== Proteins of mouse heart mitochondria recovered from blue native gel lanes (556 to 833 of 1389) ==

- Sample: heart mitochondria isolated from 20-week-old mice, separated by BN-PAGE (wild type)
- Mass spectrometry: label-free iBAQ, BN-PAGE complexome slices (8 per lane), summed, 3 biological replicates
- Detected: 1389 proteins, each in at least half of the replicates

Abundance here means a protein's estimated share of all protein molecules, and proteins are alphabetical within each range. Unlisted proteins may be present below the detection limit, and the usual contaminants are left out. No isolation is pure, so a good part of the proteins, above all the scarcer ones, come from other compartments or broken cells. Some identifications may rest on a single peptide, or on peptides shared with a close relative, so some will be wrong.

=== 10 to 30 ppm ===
Abat: usual location: mitochondrion; Abcb10: usual location: mitochondrion; Abhd10: usual location: mitochondrion; Actn4: usual location: nucleus and cytoplasm; Adck1: usual location: mitochondrion; Afg1l: usual location: mitochondrion; Akr1b7: usual location: cytoplasm; Anapc2; Anxa6: usual location: cytoplasm and melanosome; Apoh: usual location: secreted; Arl6ip5: usual location: endoplasmic reticulum and cell membrane; Atp5a1; Atpaf2: usual location: mitochondrion; Bckdk: usual location: mitochondrion; Bola3: usual location: mitochondrion; Canx: usual location: endoplasmic reticulum and mitochondrion.
Cars2: usual location: mitochondrion; Cavin1: usual location: membrane and caveola; Cbr2: usual location: mitochondrion; Ccdc90b: usual location: mitochondrion; Cct3: usual location: cytoplasm; Cct4: usual location: cytoplasm and melanosome; Cct5: usual location: cytoplasm and cytoskeleton; Cct6a: usual location: cytoplasm; Cd200: usual location: cell membrane; Cd81: usual location: cell membrane and basolateral cell membrane; Chchd2: usual location: nucleus and mitochondrion; Ckb: usual location: cytoplasm and cytosol; Cpox: usual location: mitochondrion; Cpsf6: usual location: nucleus and nucleoplasm; Cpt1a: usual location: mitochondrion; Dap3: usual location: mitochondrion.
Dcakd; Dnaja3: usual location: mitochondrion and cytoplasm; Dut: usual location: nucleus; Dynll1: usual location: cytoplasm and cytoskeleton; Echdc2: usual location: mitochondrion; Eif1ax/Eif1a: usual location: cytoplasm; Eif2s3y/Eif2s3x; Eif4b; Eif4h: usual location: cytoplasm and perinuclear region; Elmod1; Etf1: usual location: cytoplasm; Fahd1: usual location: mitochondrion and cytoplasm; Fars2: usual location: mitochondrion; Fdxr: usual location: mitochondrion; Fga: usual location: secreted; Fgb: usual location: secreted.
Fgg: usual location: secreted; Fis1: usual location: mitochondrion and peroxisome; Flna: usual location: cytoplasm and cell cortex; Fmc1: usual location: mitochondrion; Ftl1: usual location: cytoplasm and cytoplasmic vesicle; Gadd45gip1: usual location: mitochondrion and nucleus; Gcat: usual location: mitochondrion and nucleus; Gfm2: usual location: mitochondrion; Gnb2/Gnb4: usual location: cytoplasm and perinuclear region; Gng12: usual location: cell membrane; Gpd1l: usual location: cytoplasm; Hbb-b2; Hdhd5; Hnrnpa0: usual location: nucleus; Hnrnpd: usual location: nucleus and cytoplasm; Hnrnpdl.
Hnrnpl: usual location: nucleus and nucleoplasm; Hnrnpm: usual location: nucleus; Hsp90aa1: usual location: nucleus and cytoplasm; Isca1: usual location: mitochondrion; Isca2: usual location: mitochondrion; Itgb1: usual location: cell membrane and cell projection; Katna1: usual location: cytoplasm and midbody; Kpnb1: usual location: cytoplasm and nucleus; Lama2: usual location: secreted and extracellular space; Lamb1: usual location: secreted and extracellular space; Lamc1: usual location: secreted and extracellular space; Lars2: usual location: mitochondrion; Lias: usual location: mitochondrion; Lmna: usual location: nucleus and nucleoplasm; Maip1: usual location: mitochondrion; Mars2: usual location: mitochondrion.
Matr3: usual location: nucleus; Mcat: usual location: mitochondrion; Mcur1: usual location: mitochondrion; Mgst1: usual location: endoplasmic reticulum and mitochondrion; Mif: usual location: secreted and cytoplasm; Mipep: usual location: mitochondrion; Mmaa: usual location: mitochondrion and cytoplasm; Mpst: usual location: cytoplasm and mitochondrion; Mrpl1: usual location: mitochondrion; Mrpl11: usual location: mitochondrion; Mrpl12: usual location: mitochondrion; Mrpl15: usual location: mitochondrion; Mrpl16: usual location: mitochondrion; Mrpl17: usual location: mitochondrion; Mrpl18: usual location: mitochondrion; Mrpl19: usual location: mitochondrion.
Mrpl2: usual location: mitochondrion; Mrpl20: usual location: mitochondrion; Mrpl22: usual location: mitochondrion; Mrpl23: usual location: mitochondrion; Mrpl28: usual location: mitochondrion; Mrpl33: usual location: mitochondrion; Mrpl34: usual location: mitochondrion; Mrpl35: usual location: mitochondrion; Mrpl38: usual location: mitochondrion; Mrpl39: usual location: mitochondrion; Mrpl4: usual location: mitochondrion; Mrpl41: usual location: mitochondrion; Mrpl44: usual location: mitochondrion; Mrpl45: usual location: mitochondrion; Mrpl46: usual location: mitochondrion; Mrpl47: usual location: mitochondrion.
Mrpl53: usual location: mitochondrion; Mrpl57: usual location: mitochondrion; Mrpl58: usual location: mitochondrion; Mrps10: usual location: mitochondrion; Mrps11: usual location: mitochondrion; Mrps14: usual location: mitochondrion; Mrps15: usual location: mitochondrion; Mrps18a: usual location: mitochondrion; Mrps18b: usual location: mitochondrion; Mrps18c: usual location: mitochondrion; Mrps2: usual location: mitochondrion; Mrps25: usual location: mitochondrion; Mrps26: usual location: mitochondrion; Mrps33: usual location: mitochondrion; Mrps34: usual location: mitochondrion; Mrps35: usual location: mitochondrion.
Mrps5: usual location: mitochondrion; Mrps6: usual location: mitochondrion; Mrps7: usual location: mitochondrion; Mrps9: usual location: mitochondrion; Mrrf: usual location: mitochondrion; Msn/Rdx: usual location: cell membrane and cytoplasm; Mtch1: usual location: mitochondrion; Mtres1: usual location: mitochondrion; Myadm: usual location: membrane; Myl2: usual location: cytoplasm and myofibril; Ncl: usual location: nucleus and nucleolus; Ndufaf1: usual location: mitochondrion; Ndufaf2: usual location: mitochondrion; Ndufaf7: usual location: mitochondrion; Ndufv3: usual location: mitochondrion; Nid1: usual location: secreted and extracellular space.
Nit1: usual location: mitochondrion and cytoplasm; Nlrx1: usual location: mitochondrion; Nme2: usual location: cytoplasm and cell projection; Nmnat3: usual location: mitochondrion; Nqo1: usual location: cytoplasm and cytosol; Nt5dc3; Ociad1: usual location: endosome; Oxsm: usual location: mitochondrion; P4hb: usual location: endoplasmic reticulum and melanosome; Pabpc4; Pam16: usual location: mitochondrion; Parl: usual location: mitochondrion and nucleus; Pdia6; Pdp1: usual location: mitochondrion; Pkp2: usual location: nucleus and cell junction; Plp2: usual location: membrane.
Pnpt1: usual location: cytoplasm and mitochondrion; Poldip2: usual location: mitochondrion and nucleus; Polr2h: usual location: nucleus and nucleolus; Prmt5: usual location: cytoplasm and nucleus; Prps2; Psma5: usual location: cytoplasm and nucleus; Psmb6: usual location: cytoplasm and nucleus; Ptcd3: usual location: mitochondrion; Qdpr; Rab1b/Rab1a: usual location: cytoplasm and membrane; Rab6b/Rab6a/Rab39a: usual location: Golgi and endoplasmic reticulum; Rac1/Rac2/Rac3: usual location: cell membrane and melanosome; Rbbp4: usual location: nucleus and chromosome; Rbbp7: usual location: nucleus; Rbm14: usual location: nucleus and nucleolus; Rbm8a: usual location: nucleus and cytoplasm.
Rmnd1: usual location: mitochondrion; Rpl12: usual location: cytoplasm; Rpl15: usual location: cytoplasm; Rpl18: usual location: cytoplasm and cytosol; Rpl18a: usual location: cytoplasm; Rpl27a: usual location: cytoplasm; Rpl34: usual location: cytoplasm and cytosol; Rplp2; Rps11: usual location: cytoplasm and nucleus; Rps15: usual location: cytoplasm; Rps3: usual location: cytoplasm and nucleus; Rps4x: usual location: cytoplasm and nucleus; Rtn2: usual location: endoplasmic reticulum and sarcoplasmic reticulum membrane; S100a4: usual location: secreted and nucleus; Sco1: usual location: mitochondrion; Sco2: usual location: mitochondrion.
Sfpq: usual location: nucleus and cytoplasm; Skic8: usual location: nucleus and cytoplasm; Skp1; Slc16a1: usual location: cell membrane and basolateral cell membrane; Slc25a34: usual location: mitochondrion; Slc30a9: usual location: mitochondrion and nucleus; Smap; Smyd1: usual location: cytoplasm and nucleus; Snca: usual location: cytoplasm and membrane; Sod1: usual location: cytoplasm and nucleus; Sspn: usual location: cell membrane and sarcolemma; Stoml2: usual location: cell membrane and mitochondrion; Supv3l1: usual location: nucleus and mitochondrion; Synj2bp: usual location: mitochondrion and cytoplasm; Sypl1: usual location: cytoplasmic vesicle membrane and melanosome; Tbrg4: usual location: mitochondrion.
Tead4: usual location: nucleus; Tfam: usual location: mitochondrion and nucleus; Tha1; Timm10: usual location: mitochondrion; Timm17b: usual location: mitochondrion; Timm22: usual location: mitochondrion; Timm29: usual location: mitochondrion; Timm8a1/Timm8a2: usual location: mitochondrion; Tmem109: usual location: nucleus and endoplasmic reticulum; Tmem126b: usual location: mitochondrion; Tmem160: usual location: mitochondrion; Tmem38a: usual location: sarcoplasmic reticulum membrane and nucleus; Tmem70: usual location: mitochondrion; Tmlhe: usual location: mitochondrion; Tnnc1; Trim72: usual location: cell membrane and sarcolemma.
Tuba1a/Tuba3a: usual location: cytoplasm and cytoskeleton; Tuba1c: usual location: cytoplasm and cytoskeleton; Uba1: usual location: cytoplasm and mitochondrion; Wasl: usual location: cytoplasm and cytoskeleton; Ybx1/Ybx2/Ybx3: usual location: cytoplasm and nucleus; Ywhag: usual location: cytoplasm and cytosol; Zscan21: usual location: nucleus.

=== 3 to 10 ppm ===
Adipoq: usual location: secreted; Api5: usual location: nucleus and cytoplasm; Apoa1: usual location: secreted; C2cd2l: usual location: endoplasmic reticulum and cell membrane; Ca2: usual location: cytoplasm and cell membrane; Calu: usual location: endoplasmic reticulum and Golgi; Cbr1: usual location: cytoplasm; Cltc: usual location: cytoplasmic vesicle membrane and membrane; Csrp1: usual location: nucleus; Dab2: usual location: cytoplasmic vesicle and clathrin-coated vesicle membrane; Ehd2: usual location: cell membrane and membrane; Eif3a: usual location: cytoplasm and cytoskeleton; Flnb: usual location: cytoplasm and cell cortex; Galnt2: usual location: Golgi and secreted; Ganab: usual location: endoplasmic reticulum and Golgi; Gls: usual location: mitochondrion and cytoplasm; Gnas: usual location: cell membrane; Htra2: usual location: mitochondrion; Impdh2: usual location: cytoplasm and nucleus; Ipo5: usual location: cytoplasm and nucleus; Mfn1: usual location: mitochondrion; Mgat4a: usual location: Golgi and secreted.
Mrpl30: usual location: mitochondrion; Mrpl48: usual location: mitochondrion; Mrpl49: usual location: mitochondrion; Mrps24: usual location: mitochondrion; Mrps28: usual location: mitochondrion; Mrps30: usual location: mitochondrion; Nop58: usual location: nucleus and nucleolus; Nudt6: usual location: cytoplasm and nucleus; Obscn; Pabpn1: usual location: cytoplasm and nucleus; Ppp1cb: usual location: cytoplasm and nucleus; Ptcd2: usual location: mitochondrion; Rdh13: usual location: mitochondrion; Rdh14; Rhoa: usual location: cell membrane and cytoplasm; Rpl28: usual location: cytoplasm; Smim8: usual location: membrane; Syngr2: usual location: cytoplasmic vesicle membrane and cytoplasmic vesicle; Tecr: usual location: endoplasmic reticulum; Tmem69: usual location: membrane; Tmod1: usual location: cytoplasm and cytoskeleton; Tpt1: usual location: cytoplasm.
Tra2b: usual location: nucleus; Trmu: usual location: mitochondrion; Tsn: usual location: cytoplasm and nucleus.